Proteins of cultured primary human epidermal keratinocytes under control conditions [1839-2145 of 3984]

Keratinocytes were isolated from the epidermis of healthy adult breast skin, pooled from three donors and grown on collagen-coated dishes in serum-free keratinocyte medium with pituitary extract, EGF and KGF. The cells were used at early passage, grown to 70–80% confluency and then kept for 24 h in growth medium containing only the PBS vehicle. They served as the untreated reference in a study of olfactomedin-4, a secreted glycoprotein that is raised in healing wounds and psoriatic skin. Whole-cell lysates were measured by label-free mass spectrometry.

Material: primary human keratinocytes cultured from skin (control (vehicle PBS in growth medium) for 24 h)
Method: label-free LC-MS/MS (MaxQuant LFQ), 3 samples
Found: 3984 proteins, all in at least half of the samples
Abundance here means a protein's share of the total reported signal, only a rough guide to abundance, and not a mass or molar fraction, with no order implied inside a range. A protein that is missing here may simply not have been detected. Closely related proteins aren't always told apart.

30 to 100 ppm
Alpha-2-macroglobulin-like protein 1 (A2ML1) [A8K2U0]; Acetoacetyl-CoA synthetase (AACS) [Q86V21]; L-aminoadipate-semialdehyde dehydrogenase-phosphopantetheinyl transferase (AASDHPPT) [Q9NRN7]; Multidrug resistance-associated protein 1 (ABCC1) [P33527]; Acetyl-CoA carboxylase 1 (ACACA) [Q13085]; Cytoplasmic aconitate hydratase (ACO1) [P21399]; Acetyl-coenzyme A synthetase, cytoplasmic (ACSS2) [Q9NR19]; Adipose-secreted signaling protein (ADISSP) [Q9GZN8]; Proteasomal ubiquitin receptor ADRM1 (ADRM1) [Q16186]; Actin filament-associated protein 1-like 2 (AFAP1L2) [Q8N4X5]; Arf-GAP domain and FG repeat-containing protein 1 (AGFG1) [P52594]; Dolichyl-phosphate beta-glucosyltransferase (ALG5) [Q9Y673]; AP-1 complex subunit gamma-like 2 (AP1G2) [O75843]; AP-2 complex subunit alpha-1 (AP2A1) [O95782].
AP-3 complex subunit sigma-1 (AP3S1) [Q92572]; MICOS complex subunit MIC26 (APOO) [Q9BUR5]; ADP-ribosylation factor GTPase-activating protein 3 (ARFGAP3) [Q9NP61]; Rho guanine nucleotide exchange factor 2 (ARHGEF2) [Q92974]; Acid ceramidase (ASAH1) [Q13510]; Probable bifunctional dTTP/UTP pyrophosphatase/methyltransferase protein (ASMTL) [O95671]; Outer mitochondrial transmembrane helix translocase (ATAD1) [Q8NBU5]; V-type proton ATPase subunit D (ATP6V1D) [Q9Y5K8]; Ataxin-10 (ATXN10) [Q9UBB4]; Lipid droplet-regulating VLDL assembly factor AUP1 (AUP1) [Q9Y679]; Beta-1,4-galactosyltransferase 1 (B4GALT1) [P15291]; Beta-1,4-galactosyltransferase 5 (B4GALT5) [O43286]; Basal cell adhesion molecule (BCAM) [P50895]; Branched-chain-amino-acid aminotransferase, mitochondrial (BCAT2) [O15382].
Bcl-2-like protein 1 (BCL2L1) [Q07817]; Bcl-2-like protein 13 (BCL2L13) [Q9BXK5]; Protein BRICK1 (BRK1) [Q8WUW1]; Calmodulin-like protein 3 (CALML3) [P27482]; Calpain small subunit 2 (CAPNS2) [Q96L46]; Caprin-1 (CAPRIN1) [Q14444]; Histone-arginine methyltransferase CARM1 (CARM1) [Q86X55]; Caspase-1 (CASP1) [P29466]; Caspase-4 (CASP4) [P49662]; Caveolae-associated protein 3 (CAVIN3) [Q969G5]; Cell division cycle and apoptosis regulator protein 1 (CCAR1) [Q8IX12]; Cell cycle and apoptosis regulator protein 2 (CCAR2) [Q8N163]; Coiled-coil domain-containing protein 124 (CCDC124) [Q96CT7]; Coiled-coil domain-containing protein 25 (CCDC25) [Q86WR0].
CD320 antigen (CD320) [Q9NPF0]; CDK5 regulatory subunit-associated protein 3 (CDK5RAP3) [Q96JB5]; Ceramide synthase 2 (CERS2) [Q96G23]; MICOS complex subunit MIC25 (CHCHD6) [Q9BRQ6]; Chromodomain-helicase-DNA-binding protein 4 (CHD4) [Q14839]; Probable cytosolic iron-sulfur protein assembly protein CIAO1 (CIAO1) [O76071]; Cytosolic iron-sulfur assembly component 2B (CIAO2B) [Q9Y3D0]; Bis(monoacylglycero)phosphate synthase CLN5 (CLN5) [O75503]; ATP-dependent Clp protease proteolytic subunit, mitochondrial (CLPP) [Q16740]; Lipid scramblase CLPTM1L (CLPTM1L) [Q96KA5]; Clustered mitochondria protein homolog (CLUH) [O75153]; COX assembly mitochondrial protein 2 homolog (CMC2) [Q9NRP2]; Coronin-7 (CORO7) [P57737]; cAMP-responsive element modulator (CREM) [Q03060].
Adapter molecule crk (CRK) [P46108]; Casein kinase II subunit alpha' (CSNK2A2) [P19784]; Cysteine and glycine-rich protein 2 (CSRP2) [Q16527]; Cleavage stimulation factor subunit 1 (CSTF1) [Q05048]; CXXC motif containing zinc binding protein (CZIB) [Q9NWV4]; Aspartate--tRNA ligase, mitochondrial (DARS2) [Q6PI48]; Dermcidin (DCD) [P81605]; m7GpppX diphosphatase (DCPS) [Q96C86]; Dynactin subunit 6 (DCTN6) [O00399]; Protein DDI1 homolog 2 (DDI2) [Q5TDH0]; DDRGK domain-containing protein 1 (DDRGK1) [Q96HY6]; Sphingolipid delta(4)-desaturase DES1 (DEGS1) [O15121]; Derlin-1 (DERL1) [Q9BUN8]; Exosome complex exonuclease RRP44 (DIS3) [Q9Y2L1].
DnaJ homolog subfamily C member 10 (DNAJC10) [Q8IXB1]; DnaJ homolog subfamily C member 11 (DNAJC11) [Q9NVH1]; DnaJ homolog subfamily C member 12 (DNAJC12) [Q9UKB3]; Mitochondrial import inner membrane translocase subunit TIM14 (DNAJC19) [Q96DA6]; DnaJ homolog subfamily C member 8 (DNAJC8) [O75937]; Aspartyl aminopeptidase (DNPEP) [Q9ULA0]; Developmentally-regulated GTP-binding protein 2 (DRG2) [P55039]; Desmoglein-3 (DSG3) [P32926]; Dual specificity protein phosphatase 3 (DUSP3) [P51452]; EGF-containing fibulin-like extracellular matrix protein 1 (EFEMP1) [Q12805]; EH domain-binding protein 1 (EHBP1) [Q8NDI1]; Translation initiation factor eIF2B subunit gamma (EIF2B3) [Q9NR50]; Translation initiation factor eIF2B subunit epsilon (EIF2B5) [Q13144]; ELMO domain-containing protein 2 (ELMOD2) [Q8IZ81].
Elongator complex protein 1 (ELP1) [O95163]; ER membrane protein complex subunit 6 (EMC6) [Q9BV81]; Ribosomal RNA small subunit methyltransferase NEP1 (EMG1) [Q92979]; Endonuclease domain-containing 1 protein (ENDOD1) [O94919]; EGF domain-specific O-linked N-acetylglucosamine transferase (EOGT) [Q5NDL2]; Endoplasmic reticulum-Golgi intermediate compartment protein 1 (ERGIC1) [Q969X5]; Endoplasmic reticulum lectin 1 (ERLEC1) [Q96DZ1]; Erlin-1 (ERLIN1) [O75477]; Endoplasmic reticulum metallopeptidase 1 (ERMP1) [Q7Z2K6]; Extended synaptotagmin-2 (ESYT2) [A0FGR8]; Exocyst complex component 1 (EXOC1) [Q9NV70]; Exocyst complex component 4 (EXOC4) [Q96A65]; Exosome complex component RRP4 (EXOSC2) [Q13868]; Oxaloacetate tautomerase FAHD1, mitochondrial (FAHD1) [Q6P587].
Protein FAM136A (FAM136A) [Q96C01]; Protein FAM98B (FAM98B) [Q52LJ0]; Fatty acyl-CoA reductase 1 (FAR1) [Q8WVX9]; Peptidyl-prolyl cis-trans isomerase FKBP11 (FKBP11) [Q9NYL4]; Fibronectin (FN1) [P02751]; Protein farnesyltransferase/geranylgeranyltransferase type-1 subunit alpha (FNTA) [P49354]; Frataxin, mitochondrial (FXN) [Q16595]; RNA-binding protein FXR1 (FXR1) [P51114]; Golgi-specific brefeldin A-resistance guanine nucleotide exchange factor 1 (GBF1) [Q92538]; Glutaryl-CoA dehydrogenase, mitochondrial (GCDH) [Q92947]; Glutamate--cysteine ligase regulatory subunit (GCLM) [P48507]; Glycolipid transfer protein (GLTP) [Q9NZD2]; Mannose-1-phosphate guanylyltransferase regulatory subunit alpha (GMPPA) [Q96IJ6]; Golgi integral membrane protein 4 (GOLIM4) [O00461].
Golgi SNAP receptor complex member 1 (GOSR1) [O95249]; Phospholipid hydroperoxide glutathione peroxidase GPX4 (GPX4) [P36969]; Growth factor receptor-bound protein 2 (GRB2) [P62993]; Glycogen [starch] synthase, muscle (GYS1) [P13807]; Tumor protein D52 (H0YC42); Histone acetyltransferase type B catalytic subunit (HAT1) [O14929]; Probable E3 ubiquitin-protein ligase HERC4 (HERC4) [Q5GLZ8]; Beta-hexosaminidase subunit alpha (HEXA) [P06865]; Porphobilinogen deaminase (HMBS) [P08397]; Hydroxymethylglutaryl-CoA lyase, mitochondrial (HMGCL) [P35914]; Heterogeneous nuclear ribonucleoprotein A0 (HNRNPA0) [Q13151]; Heterogeneous nuclear ribonucleoprotein H3 (HNRNPH3) [P31942]; Heat shock 70 kDa protein 4L (HSPA4L) [O95757]; E3 ubiquitin-protein ligase HUWE1 (HUWE1) [Q7Z6Z7].
Gamma-interferon-inducible protein 16 (IFI16) [Q16666]; Insulin-like growth factor 2 mRNA-binding protein 2 (IGF2BP2) [Q9Y6M1]; Insulin-like growth factor-binding protein 7 (IGFBP7) [Q16270]; Integrin-linked kinase-associated serine/threonine phosphatase 2C (ILKAP) [Q9H0C8]; Inverted formin-2 (INF2) [Q27J81]; Isochorismatase domain-containing protein 1 (ISOC1) [Q96CN7]; Isochorismatase domain-containing protein 2 (ISOC2) [Q96AB3]; Integrin alpha-V (ITGAV) [P06756]; Inositol-tetrakisphosphate 1-kinase (ITPK1) [Q13572]; Isovaleryl-CoA dehydrogenase, mitochondrial (IVD) [P26440]; Alpha-ketoglutarate dehydrogenase component 4 (KGD4) [P82909]; KIF-binding protein (KIFBP) [Q96EK5]; Histone-lysine N-methyltransferase 2C (KMT2C) [Q8NEZ4]; Kinetochore-associated protein 1 (KNTC1) [P50748].
Importin subunit alpha-1 (KPNA2) [P52292]; LIM and senescent cell antigen-like-containing domain protein 1 (LIMS1) [P48059]; Lipase maturation factor 2 (LMF2) [Q9BU23]; Prolow-density lipoprotein receptor-related protein 1 (LRP1) [Q07954]; Volume-regulated anion channel subunit LRRC8A (LRRC8A) [Q8IWT6]; U6 snRNA-associated Sm-like protein LSm1 (LSM1) [O15116]; Lysophospholipase-like protein 1 (LYPLAL1) [Q5VWZ2]; Lysosomal alpha-mannosidase (MAN2B1) [O00754]; Mitogen-activated protein kinase 14 (MAPK14) [Q16539]; Membrane-bound glycerophospholipid O-acyltransferase 2 (MBOAT2) [Q6ZWT7]; Membrane-bound acylglycerophosphatidylinositol O-acyltransferase MBOAT7 (MBOAT7) [Q96N66]; Methylcrotonoyl-CoA carboxylase subunit alpha, mitochondrial (MCCC1) [Q96RQ3]; Mediator of RNA polymerase II transcription subunit 23 (MED23) [Q9ULK4]; Methionine aminopeptidase 2 (METAP2) [P50579].
MICOS complex subunit MIC13 (MICOS13) [Q5XKP0]; Corrinoid adenosyltransferase MMAB (MMAB) [Q96EY8]; 3-mercaptopyruvate sulfurtransferase (MPST) [P25325]; Large ribosomal subunit protein uL1m (MRPL1) [Q9BYD6]; Large ribosomal subunit protein uL24m (MRPL24) [Q96A35]; Large ribosomal subunit protein mL63 (MRPL57) [Q9BQC6]; Small ribosomal subunit protein mS23 (MRPS23) [Q9Y3D9]; Small ribosomal subunit protein bS1m (MRPS28) [Q9Y2Q9]; Protein LYRIC (MTDH) [Q86UE4]; Monofunctional C1-tetrahydrofolate synthase, mitochondrial (MTHFD1L) [Q6UB35]; Metaxin-1 (MTX1) [Q13505]; Myb-binding protein 1A (MYBBP1A) [Q9BQG0]; MYG1 exonuclease (MYG1) [Q9HB07]; Unconventional myosin-Ic (MYO1C) [O00159].
Nuclear cap-binding protein subunit 1 (NCBP1) [Q09161]; Nicastrin (NCSTN) [Q92542]; NADH dehydrogenase [ubiquinone] 1 alpha subcomplex subunit 2 (NDUFA2) [O43678]; NADH dehydrogenase [ubiquinone] 1 beta subcomplex subunit 1 (NDUFB1) [O75438]; NADH dehydrogenase [ubiquinone] 1 beta subcomplex subunit 4 (NDUFB4) [O95168]; NADH dehydrogenase [ubiquinone] 1 beta subcomplex subunit 7 (NDUFB7) [P17568]; NADH dehydrogenase [ubiquinone] iron-sulfur protein 7, mitochondrial (NDUFS7) [O75251]; Adaptin ear-binding coat-associated protein 2 (NECAP2) [Q9NVZ3]; E3 ubiquitin-protein ligase NEDD4-like (NEDD4L) [Q96PU5]; Neudesin (NENF) [Q9UMX5]; NIF3-like protein 1 (NIF3L1) [Q9GZT8]; Deaminated glutathione amidase (NIT1) [Q86X76]; Nucleolar complex protein 4 homolog (NOC4L) [Q9BVI4]; Nardilysin (NRDC) [O43847].
Vesicle-fusing ATPase (NSF) [P46459]; 5'-nucleotidase domain-containing protein 1 (NT5DC1) [Q5TFE4]; NudC domain-containing protein 2 (NUDCD2) [Q8WVJ2]; Oxidized purine nucleoside triphosphate hydrolase (NUDT1) [P36639]; Diphosphoinositol polyphosphate phosphohydrolase 2 (NUDT4/NUDT11/NUDT10) [Q9NZJ9]; ADP-ribose pyrophosphatase, mitochondrial (NUDT9) [Q9BW91]; Nuclear pore complex protein Nup205 (NUP205) [Q92621]; Nucleoporin NUP35 (NUP35) [Q8NFH5]; Dynamin-like GTPase OPA1, mitochondrial (OPA1) [O60313]; ORM1-like protein 2 (ORMDL2) [Q53FV1]; Oxysterol-binding protein-related protein 8 (OSBPL8) [Q9BZF1]; Oxysterol-binding protein-related protein 9 (OSBPL9) [Q96SU4]; Prolyl 3-hydroxylase 2 (P3H2) [Q8IVL5]; Polyadenylate-binding protein 4 (PABPC4) [Q13310].
Polyadenylate-binding protein-interacting protein 1 (PAIP1) [Q9H074]; Serine/threonine-protein kinase PAK 4 (PAK4/PAK5) [O96013]; Pannexin-1 (PANX1) [Q96RD7]; Programmed cell death protein 4 (PDCD4) [Q53EL6]; Serine/threonine-protein phosphatase PGAM5, mitochondrial (PGAM5) [Q96HS1]; Plastin-1 (PLS1) [Q14651]; Phospholipid scramblase 3 (PLSCR3) [Q9NRY6]; Phosphomannomutase 2 (PMM2) [O15305]; Pyridoxine-5'-phosphate oxidase (PNPO) [Q9NVS9]; Polymerase delta-interacting protein 2 (POLDIP2) [Q9Y2S7]; DNA-directed RNA polymerases I and III subunit RPAC1 (POLR1C) [O15160]; DNA-directed RNA polymerase II subunit RPB2 (POLR2B) [P30876]; DNA-directed RNA polymerases I, II, and III subunit RPABC3 (POLR2H) [P52434]; Phosphopantothenate--cysteine ligase (PPCS) [Q9HAB8].
Peptidyl-prolyl cis-trans isomerase-like 1 (PPIL1) [Q9Y3C6]; Phostensin (PPP1R18) [Q6NYC8]; Serine/threonine-protein phosphatase 4 catalytic subunit (PPP4C) [P60510]; Lysosomal Pro-X carboxypeptidase (PRCP) [P42785]; Pre-mRNA-processing-splicing factor 8 (PRPF8) [Q6P2Q9]; Phosphoribosyl pyrophosphate synthase-associated protein 1 (PRPSAP1) [Q14558]; Proteasome assembly chaperone 1 (PSMG1) [O95456]; Paraspeckle component 1 (PSPC1) [Q8WXF1]; Prostaglandin E synthase 2 (PTGES2) [Q9H7Z7]; Putative peptidyl-tRNA hydrolase PTRHD1 (PTRHD1) [Q6GMV3]; Pseudouridine-5'-phosphatase (PUDP) [Q08623]; Ras-related protein Rab-38 (RAB38) [P57729]; Ras-related protein Rab-9A (RAB9A) [P51151]; Geranylgeranyl transferase type-2 subunit alpha (RABGGTA) [Q92696].
RNA-binding protein 25 (RBM25) [P49756]; RNA-binding protein 4 (RBM4/RBM4B) [Q9BWF3]; RNA 3'-terminal phosphate cyclase-like protein (RCL1) [Q9Y2P8]; Chaperone Ric-8A (RIC8A) [Q9NPQ8]; E3 ubiquitin-protein ligase RNF126 (RNF126) [Q9BV68]; Replication protein A 70 kDa DNA-binding subunit (RPA1) [P27694]; Replication protein A 14 kDa subunit (RPA3) [P35244]; Regulation of nuclear pre-mRNA domain-containing protein 1B (RPRD1B) [Q9NQG5]; Ras-related GTP-binding protein C (RRAGC/RRAGD) [Q9HB90]; Ribonucleoside-diphosphate reductase large subunit (RRM1) [P23921]; RNA 3'-terminal phosphate cyclase (RTCA) [O00442]; RWD domain-containing protein 4 (RWDD4) [Q6NW29]; Stromal cell-derived factor 2 (SDF2) [Q99470]; Succinate dehydrogenase cytochrome b560 subunit, mitochondrial (SDHC) [Q99643].
Protein transport protein Sec23B (SEC23B) [Q15437]; SEC23-interacting protein (SEC23IP) [Q9Y6Y8]; Nucleoporin SEH1 (SEH1L) [Q96EE3]; Selenide, water dikinase 1 (SEPHS1) [P49903]; Septin-10 (SEPTIN10) [Q9P0V9]; Septin-8 (SEPTIN8) [Q92599]; Plasminogen activator inhibitor 1 (SERPINE1) [P05121]; Glia-derived nexin (SERPINE2) [P07093]; Splicing factor 3B subunit 4 (SF3B4) [Q15427]; N-sulphoglucosamine sulphohydrolase (SGSH) [P51688]; Serine hydroxymethyltransferase, cytosolic (SHMT1) [P34896]; Sodium-dependent phosphate transporter 2 (SLC20A2) [Q08357]; Mitochondrial glutamate carrier 1 (SLC25A22) [Q9H936]; ADP/ATP translocase 1 (SLC25A4) [P12235].
Zinc transporter 7 (SLC30A7) [Q8NEW0]; Sodium-coupled neutral amino acid symporter 1 (SLC38A1) [Q9H2H9]; High affinity cationic amino acid transporter 1 (SLC7A1) [P30825]; Structural maintenance of chromosomes protein 2 (SMC2) [O95347]; Synaptosomal-associated protein 29 (SNAP29) [O95721]; Mitochondrial inner membrane m-AAA protease component paraplegin (SPG7) [Q9UQ90]; Proto-oncogene tyrosine-protein kinase Src (SRC) [P12931]; Signal recognition particle subunit SRP68 (SRP68) [Q9UHB9]; Signal transducing adapter molecule 2 (STAM2) [O75886]; STAM-binding protein (STAMBP) [O95630]; Signal transducer and activator of transcription 6 (STAT6) [P42226]; Serine/threonine-protein kinase 10 (STK10) [O94804]; Serine/threonine-protein kinase 3 (STK3) [Q13188]; Syntaxin-5 (STX5) [Q13190].
Syntaxin-6 (STX6) [O43752]; Syntaxin-binding protein 2 (STXBP2) [Q15833]; Inactive C-alpha-formylglycine-generating enzyme 2 (SUMF2) [Q8NBJ7]; Antigen peptide transporter 2 (TAP2) [Q03519]; Transducin beta-like protein 2 (TBL2) [Q9Y4P3]; FAST kinase domain-containing protein 4 (TBRG4) [Q969Z0]; Transcription elongation regulator 1 (TCERG1) [O14776]; THO complex subunit 3 (THOC3) [Q96J01]; Thimet oligopeptidase (THOP1) [P52888]; Mitochondrial import inner membrane translocase subunit Tim23B (TIMM23B/TIMM23) [Q5SRD1]; Mitochondrial import inner membrane translocase subunit Tim8 B (TIMM8B) [Q9Y5J9]; Transmembrane emp24 domain-containing protein 1 (TMED1) [Q13445]; Transmembrane protein 205 (TMEM205) [Q6UW68]; Transmembrane protein 70, mitochondrial (TMEM70) [Q9BUB7].
Torsin-1A-interacting protein 2 (TOR1AIP2) [Q8NFQ8]; Tumor protein D53 (TPD52L1) [Q16890]; Thiopurine S-methyltransferase (TPMT) [P51580]; Nucleoprotein TPR (TPR) [P12270]; Tripartite motif-containing protein 16 (TRIM16/TRIM16L) [O95361]; tRNA (guanine(26)-N(2))-dimethyltransferase (TRMT1) [Q9NXH9]; TSC22 domain family protein 2 (TSC22D2) [O75157]; U2 snRNP-associated SURP motif-containing protein (U2SURP) [O15042]; Ubiquitin-conjugating enzyme E2 G2 (UBE2G2) [P60604]; Ubiquitin-conjugating enzyme E2 H (UBE2H) [P62256]; Ubiquitin-like protein 5 (UBL5) [Q9BZL1]; UBX domain-containing protein 1 (UBXN1) [Q04323]; Ubiquitin carboxyl-terminal hydrolase isozyme L1 (UCHL1) [P09936]; Ubiquitin recognition factor in ER-associated degradation protein 1 (UFD1) [Q92890].
U3 small nucleolar RNA-associated protein 6 homolog (UTP6) [Q9NYH9]; Protein UXT (UXT) [Q9UBK9]; Vacuolar protein sorting-associated protein 11 homolog (VPS11) [Q9H270]; Vacuolar protein sorting-associated protein 28 homolog (VPS28) [Q9UK41]; Actin-binding protein WASF2 (WASF2) [Q9Y6W5]; WD repeat-containing protein 18 (WDR18) [Q9BV38]; WD repeat-containing protein 3 (WDR3) [Q9UNX4]; WD repeat-containing protein 36 (WDR36) [Q8NI36]; Exportin-5 (XPO5) [Q9HAV4]; Exportin-7 (XPO7) [Q9UIA9]; Tyrosine--tRNA ligase, mitochondrial (YARS2) [Q9Y2Z4]; Protein YIF1A (YIF1A) [O95070]; Protein YIPF3 (YIPF3) [Q9GZM5].